# At3g55605 (At3g55605) in Arabidopsis thaliana [AT3G55605]

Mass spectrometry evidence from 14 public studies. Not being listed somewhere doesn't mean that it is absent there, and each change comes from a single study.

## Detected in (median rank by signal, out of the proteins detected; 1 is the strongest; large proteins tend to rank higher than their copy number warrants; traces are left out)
  mature pollen — rank 990 of 3700 (1 study)
  cultured cells — rank 2100 of 4700 (2 studies, 1900 to 2300)
  cell suspension culture — rank 2300 of 4800 (1 study)
  seedling — rank 2700 of 5400 (4 studies, 1800 to 4000)
  whole plant — rank 3700 of 8500 (2 studies, 3100 to 4300)
  seed — rank 4500 of 7800 (1 study)

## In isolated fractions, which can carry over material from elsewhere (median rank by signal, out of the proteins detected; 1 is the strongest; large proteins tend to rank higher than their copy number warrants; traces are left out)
  cell suspension culture, soluble fraction — rank 1500 of 6000 (1 study)

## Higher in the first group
  imbibed (48 h) vs after-ripened seeds, monosomal fraction — seeds of Arabidopsis thaliana accession Cvi-0 — 2.5x (n=3)
  Cvi-0 vs Col-0, imbibed seeds, monosomal fraction — seeds of Arabidopsis thaliana accession Cvi-0 vs seeds of Arabidopsis thaliana accession Col-0 — 1.8x (n=3)
  Cvi-0 vs Col-0, imbibed seeds, polysomal fraction — seeds of Arabidopsis thaliana accession Cvi-0 vs seeds of Arabidopsis thaliana accession Col-0 — 2.4x (n=3)

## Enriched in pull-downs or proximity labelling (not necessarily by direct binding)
  MTF BirA mitochondrial pull-down vs wild-type control pull-down — streptavidin pull-downs of mitochondria from Arabidopsis thaliana root cell cultures — 2.7x (n=3)
  mRACE pull-down of MTF-labelled mitochondria vs wild-type negative control, root cultures — mRACE affinity purifications from Arabidopsis thaliana root cultures — 3.9x (n=3)